## Protein inventory of cultured Cupriavidus metallidurans cells [1-199 of 1798]

Cupriavidus metallidurans is a soil beta-proteobacterium known for surviving high concentrations of toxic heavy metals, largely through efflux pumps encoded on two large plasmids. Cells of the wild-type strain CH34 or its plasmid-free derivative AE104 were grown to mid-exponential phase and then left untreated, exposed to a toxic mix of metals, or starved of metals with the chelator EDTA before harvest. This page pools all of these conditions, and the strain is not specified.

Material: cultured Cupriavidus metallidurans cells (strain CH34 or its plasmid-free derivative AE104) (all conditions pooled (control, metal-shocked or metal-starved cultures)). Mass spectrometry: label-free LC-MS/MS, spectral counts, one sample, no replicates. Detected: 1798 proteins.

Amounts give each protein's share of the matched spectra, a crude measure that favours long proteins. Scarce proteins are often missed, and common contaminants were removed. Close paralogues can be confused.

1. tuf1 – Elongation factor Tu — 13000 ppm
2. groEL – Chaperonin GroEL — 11000 ppm
3. maeB1 – Fused malic enzyme oxidoreductase phosphotransacetylase — 9300 ppm
4. tig – Trigger factor — 9200 ppm
5. fusA1 – Elongation factor G 1 — 8900 ppm
6. livK1 – Leucine/isoleucine/valine transporter subunit, periplasmic-binding component of ABC superfamily — 8300 ppm
7. rpsA – 30S ribosomal protein S1 — 8300 ppm
8. icdA – Isocitrate dehydrogenase — 6600 ppm
9. Rmet_3518 – ABC-type transporter, periplasmic component — 6300 ppm
10. phaA – Acetyl-CoA acetyltransferase (Acetoacetyl-CoA thiolase) — 5800 ppm
11. rpoB – DNA-directed RNA polymerase subunit beta — 5300 ppm
12. sodB – Superoxide dismutase — 4700 ppm
13. mdh – Malate dehydrogenase — 4600 ppm
14. pnp – Polyribonucleotide nucleotidyltransferase — 4600 ppm
15. sucC – Succinate--CoA ligase — 4500 ppm
16. Rmet_4742 – Histone-like DNA-binding protein — 4200 ppm
17. asd – Aspartate-semialdehyde dehydrogenase — 3900 ppm
18. fumA – Fumarate hydratase class I — 3800 ppm
19. gltB – Glutamate synthase — 3800 ppm
20. rpoA – DNA-directed RNA polymerase subunit alpha — 3700 ppm
21. metK – S-adenosylmethionine synthase — 3700 ppm
22. tsf – Elongation factor Ts — 3700 ppm
23. rpoC – DNA-directed RNA polymerase subunit beta' — 3600 ppm
24. Rmet_2452 – Ferredoxin--NADP reductase 2 — 3500 ppm
25. infB – Translation initiation factor IF-2 — 3500 ppm
26. aceE – Pyruvate dehydrogenase E1 component — 3300 ppm
27. Rmet_1211 – ABC transporter, periplasmic substrate-binding protein — 3300 ppm
28. atpD – ATP synthase subunit beta — 3200 ppm
29. etfB – Electron transfer flavoprotein subunit beta — 3200 ppm
30. sucB – Dihydrolipoyllysine-residue succinyltransferase component of 2-oxoglutarate dehydrogenase complex — 3200 ppm
31. purH – Bifunctional purine biosynthesis protein PurH — 3100 ppm
32. serS – Serine--tRNA ligase — 3100 ppm
33. argF – Ornithine carbamoyltransferase — 3000 ppm
34. Rmet_4770 – Enzyme — 2900 ppm
35. odhL – Dihydrolipoyl dehydrogenase — 2900 ppm
36. maeB – NADP-dependent fused malic enzyme oxidoreductase phosphotransacetylase — 2800 ppm
37. rplC – Large ribosomal subunit protein uL3 — 2800 ppm
38. ilvC – Ketol-acid reductoisomerase (NADP(+)) — 2800 ppm
39. secB – Protein-export protein SecB — 2700 ppm
40. rplA – Large ribosomal subunit protein uL1 — 2700 ppm
41. guaB – Inosine-5'-monophosphate dehydrogenase — 2700 ppm
42. rpsB – Small ribosomal subunit protein uS2 — 2600 ppm
43. ansB – Periplasmic L-asparaginase II — 2600 ppm
44. dnaK – Chaperone protein DnaK — 2600 ppm
45. ctpA – C-terminal processing peptidase — 2600 ppm
46. gltA – Citrate synthase — 2600 ppm
47. secA – Protein translocase subunit SecA — 2600 ppm
48. acnB – Aconitate hydratase B — 2600 ppm
49. Rmet_0279 – Probable 2-keto-4-pentenoate hydratase / 2-oxohepta-3-ene-1,7-dioic acid hydratase (Catechol pathway) oxidoreductase protein — 2600 ppm
50. rplW – Large ribosomal subunit protein uL23 — 2600 ppm
51. ppiB – Peptidyl-prolyl cis-trans isomerase — 2300 ppm
52. rpoX – Ribosome hibernation promoting factor — 2300 ppm
53. nuoG – NADH-quinone oxidoreductase — 2300 ppm
54. nrdA – Ribonucleoside-diphosphate reductase — 2300 ppm
55. ycdW – 2-ketoacid reductase — 2300 ppm
56. lon – Lon protease — 2200 ppm
57. rplE – Large ribosomal subunit protein uL5 — 2200 ppm
58. tpx – Thiol peroxidase — 2200 ppm
59. glnA – Glutamine synthetase — 2200 ppm
60. Rmet_4988 – Lipoprotein — 2200 ppm
61. nusA – Transcription termination/antitermination protein NusA — 2200 ppm
62. efp – Elongation factor P — 2200 ppm
63. ahcY – Adenosylhomocysteinase — 2200 ppm
64. nimB – Heavy metal cation tricomponent efflux membrane fusion protein NimB (CzcB-like) — 2100 ppm
65. aspS – Aspartate--tRNA(Asp/Asn) ligase — 2100 ppm
66. gyrA – DNA gyrase subunit A — 2100 ppm
67. nusG – Transcription termination/antitermination protein NusG — 2000 ppm
68. ilvD – Dihydroxy-acid dehydratase — 2000 ppm
69. topB – DNA topoisomerase — 2000 ppm
70. phaB – Acetoacetyl-CoA reductase — 2000 ppm
71. Rmet_1150 – TRAP dicarboxylate transporter, DctP subunit — 2000 ppm
72. pepA – Probable cytosol aminopeptidase — 2000 ppm
73. rplJ – Large ribosomal subunit protein uL10 — 2000 ppm
74. pps – Phosphoenolpyruvate synthase — 2000 ppm
75. rpsG – Small ribosomal subunit protein uS7 — 2000 ppm
76. atpA – ATP synthase subunit alpha — 2000 ppm
77. Rmet_2724 – Aminotransferase (DegT/DnrJ/EryC1/StrS-family) — 2000 ppm
78. rplD – Large ribosomal subunit protein uL4 — 1900 ppm
79. gltD – Glutamate synthase, 4Fe-4S protein, small subunit — 1900 ppm
80. rpsD – Small ribosomal subunit protein uS4 — 1900 ppm
81. hisA – 1-(5-phosphoribosyl)-5-[(5-phosphoribosylamino)methylideneamino] imidazole-4-carboxamide isomerase — 1900 ppm
82. rplI – Large ribosomal subunit protein bL9 — 1900 ppm
83. prlC – oligopeptidase A — 1900 ppm
84. gltI – Glutamate/aspartate transport protein (ABC superfamily, peri_bind) high affinity periplasmic solute-binding protein — 1900 ppm
85. lpdA – Dihydrolipoyl dehydrogenase — 1900 ppm
86. stpA – Histone-like nucleoid-structuring protein HNS-like: transcriptional regulator — 1800 ppm
87. argB – Acetylglutamate kinase — 1800 ppm
88. adk – Adenylate kinase — 1800 ppm
89. valS – Valine--tRNA ligase — 1800 ppm
90. Rmet_0176 – Soluble lytic murein transglycosylase — 1800 ppm
91. cysI – Sulfite reductase, beta subunit (Hemoprotein with two 4Fe-4S domains) — 1800 ppm
92. acnA2 – Aconitate hydratase — 1800 ppm
93. purC – Phosphoribosylaminoimidazole-succinocarboxamide synthase — 1800 ppm
94. thiC – Phosphomethylpyrimidine synthase — 1700 ppm
95. smc – Chromosome partition protein Smc — 1700 ppm
96. pgk2 – Phosphoglycerate kinase — 1700 ppm
97. leuS – Leucine--tRNA ligase — 1700 ppm
98. Rmet_2513 – Aminotransferase family protein — 1700 ppm
99. lysS – Lysine--tRNA ligase — 1700 ppm
100. Rmet_0137 – Copper chaperone PCu(A)C — 1700 ppm
101. dpsA – DNA protection during starvation or oxydative stress transcription regulator protein Metalloregulation DNA-binding stress protein — 1700 ppm
102. glmS – Glutamine--fructose-6-phosphate aminotransferase [isomerizing] — 1700 ppm
103. Rmet_2034 – Pseudouridine synthase — 1700 ppm
104. Rmet_2547 – Prolyl 4-hydroxylase alpha subunit Fe(2+) 2OG dioxygenase domain-containing protein — 1700 ppm
105. cysM – Cysteine synthase — 1700 ppm
106. ligA – DNA ligase — 1700 ppm
107. gshA – Glutamate-cysteine ligase — 1600 ppm
108. bioD – ATP-dependent dethiobiotin synthetase BioD — 1600 ppm
109. rfbC – dTDP-4-dehydrorhamnose 3,5-epimerase — 1600 ppm
110. ugpB – sn-glycerol-3-phosphate-binding periplasmic protein UgpB — 1600 ppm
111. pckG – Phosphoenolpyruvate carboxykinase — 1600 ppm
112. Rmet_3665 – Peptidase M20 dimerisation domain-containing protein — 1600 ppm
113. Rmet_0024 – Carboxypeptidase G2 (CPDG2) — 1600 ppm
114. bioB – Biotin synthase — 1600 ppm
115. Rmet_1194 – Two component transcriptional regulator, LuxR family — 1600 ppm
116. pyrR – Bifunctional protein: pyrimidine operon regulatory protein/uracil phosphoribosyltransferase (UPRTase) — 1600 ppm
117. Rmet_5635 – Penicillin amidase (Peptidase S45) — 1500 ppm
118. hslU – ATP-dependent protease ATPase subunit HslU — 1500 ppm
119. rplY – Large ribosomal subunit protein bL25 — 1500 ppm
120. Rmet_2229 – ABC-type sugar transporter, periplasmic component, probable sugar binding — 1500 ppm
121. katA – catalase — 1500 ppm
122. sucD – Succinate--CoA ligase — 1500 ppm
123. rplS – Large ribosomal subunit protein bL19 — 1500 ppm
124. parC – DNA topoisomerase 4 subunit A — 1500 ppm
125. Rmet_0972 – Aminoglycoside phosphotransferase — 1500 ppm
126. metE – 5-methyltetrahydropteroyltriglutamate--homocysteine methyltransferase — 1500 ppm
127. cysS – Cysteine--tRNA ligase — 1400 ppm
128. rplF – Large ribosomal subunit protein uL6 — 1400 ppm
129. etfA – Electron transfer flavoprotein subunit alpha — 1400 ppm
130. ppiA – Peptidyl-prolyl cis-trans isomerase — 1400 ppm
131. proS – Proline--tRNA ligase — 1400 ppm
132. hisS – Histidine--tRNA ligase — 1400 ppm
133. carB – Carbamoyl phosphate synthase large chain — 1400 ppm
134. Rmet_2496 – Extracellular solute-binding, family 5 ABC-type transporter protein — 1400 ppm
135. lpxA – Acyl-[acyl-carrier-protein]--UDP-N-acetylglucosamine O-acyltransferase — 1400 ppm
136. paaF – enoyl-CoA hydratase — 1400 ppm
137. ahpD – Alkyl hydroperoxide reductase AhpD — 1400 ppm
138. Rmet_5786 – Beta-lactamase family protein — 1400 ppm
139. metY – O-Acetylhomoserine sulfhydrylase — 1400 ppm
140. ndk – Nucleoside diphosphate kinase — 1400 ppm
141. lysC – Aspartokinase — 1300 ppm
142. galU – UTP--glucose-1-phosphate uridylyltransferase — 1300 ppm
143. argC1 – N-acetyl-gamma-glutamyl-phosphate reductase — 1300 ppm
144. rpsM – Small ribosomal subunit protein uS13 — 1300 ppm
145. ahpC – Alkyl hydroperoxide reductase C — 1300 ppm
146. alaS – Alanine--tRNA ligase — 1300 ppm
147. hprK – HPr kinase/phosphorylase — 1300 ppm
148. ftsZ – Cell division protein FtsZ — 1300 ppm
149. folE2-2 – GTP cyclohydrolase FolE2 2 — 1300 ppm
150. guaA – GMP synthase [glutamine-hydrolyzing] — 1300 ppm
151. Rmet_2122 – ABC-type transporter, periplasmic component — 1300 ppm
152. purL – Phosphoribosylformylglycinamidine synthase — 1300 ppm
153. nppD – 2-nitropropane dioxygenase — 1300 ppm
154. Rmet_4772 – D-aminoacylase (N-acyl-D-amino-acid deacylase) — 1300 ppm
155. Rmet_1862 – ABC-type transporter, periplasmic component: HAAT family — 1300 ppm
156. glyA – Serine hydroxymethyltransferase — 1300 ppm
157. bdhA – D-beta-hydroxybutyrate dehydrogenase — 1300 ppm
158. nuoD – NADH-quinone oxidoreductase subunit D — 1300 ppm
159. Rmet_3669 – Beta-ketoadipyl-CoA thiolase — 1300 ppm
160. sdhA – Succinate dehydrogenase flavoprotein subunit — 1300 ppm
161. argJ – Arginine biosynthesis bifunctional protein ArgJ — 1300 ppm
162. cbbG2 – Glyceraldehyde-3-phosphate dehydrogenase — 1300 ppm
163. hup – Histone-like DNA-binding protein (HU) — 1300 ppm
164. sucA – 2-oxoglutarate dehydrogenase E1 component — 1300 ppm
165. bfr – Bacterioferritin — 1200 ppm
166. rpsI – Small ribosomal subunit protein uS9 — 1200 ppm
167. Rmet_0292 – Tetratricopeptide TPR_2 repeat protein — 1200 ppm
168. cbbJ2 – Triosephosphate isomerase — 1200 ppm
169. rpsF – Small ribosomal subunit protein bS6 — 1200 ppm
170. pyrE – Orotate phosphoribosyltransferase — 1200 ppm
171. Rmet_0283 – Peptidase M16-like protein (Probable peptidase signal peptide protein) — 1200 ppm
172. panB – 3-methyl-2-oxobutanoate hydroxymethyltransferase — 1200 ppm
173. ffh – Signal recognition particle protein — 1200 ppm
174. Rmet_3513 – ABC-type transporter, periplasmic component — 1200 ppm
175. trxB – Thioredoxin reductase — 1200 ppm
176. mucD – Probable periplasmic serine endoprotease DegP-like — 1200 ppm
177. eno1 – Enolase 1 — 1200 ppm
178. pmbA – Peptidase required for the maturation and secretion of the antibiotic peptide MccB17 — 1200 ppm
179. gdhA – Glutamate dehydrogenase — 1200 ppm
180. purU – Formyltetrahydrofolate deformylase — 1200 ppm
181. gpmA – 2,3-bisphosphoglycerate-dependent phosphoglycerate mutase — 1200 ppm
182. recA – Protein RecA — 1200 ppm
183. xthA2 – Exodeoxyribonuclease III (Xth) — 1200 ppm
184. iscS – Cysteine desulfurase IscS — 1200 ppm
185. Rmet_0310 – Intracellular protease/amidase/DJ-1/PfpI family — 1100 ppm
186. pykA1 – Pyruvate kinase — 1100 ppm
187. fabF – 3-oxoacyl-[acyl-carrier-protein] synthase 2 — 1100 ppm
188. clpX – ATP-dependent Clp protease ATP-binding subunit ClpX — 1100 ppm
189. pntAa – NAD(P) transhydrogenase subunit alpha part 1 — 1100 ppm
190. nuoC – NADH-quinone oxidoreductase subunit C — 1100 ppm
191. pheT – Phenylalanine--tRNA ligase beta subunit — 1100 ppm
192. Rmet_0422 – Copper-binding protein — 1100 ppm
193. Rmet_3069 – Carbohydrate kinase, PfkB family — 1100 ppm
194. mogA – Molybdopterin adenylyltransferase — 1100 ppm
195. argH – Argininosuccinate lyase — 1100 ppm
196. Rmet_2899 – Nucleotide-binding protein Rmet_2899 — 1100 ppm
197. purT – Formate-dependent phosphoribosylglycinamide formyltransferase — 1100 ppm
198. panC – Pantothenate synthetase — 1100 ppm
199. rpsJ – Small ribosomal subunit protein uS10 — 1100 ppm

Translation and folding machinery dominates the top of the list, with elongation factors Tu and G, GroEL, trigger factor and ribosomal protein S1, alongside TCA-cycle enzymes such as isocitrate dehydrogenase, malate dehydrogenase and succinyl-CoA ligase. Periplasmic substrate-binding proteins of ABC transporters, including the branched-chain amino acid binding protein LivK1, also rank high, as does the polyhydroxybutyrate-pathway thiolase PhaA. Integral membrane proteins are poorly recovered by this method, so transporters and efflux pumps are likely underrepresented relative to their true abundance.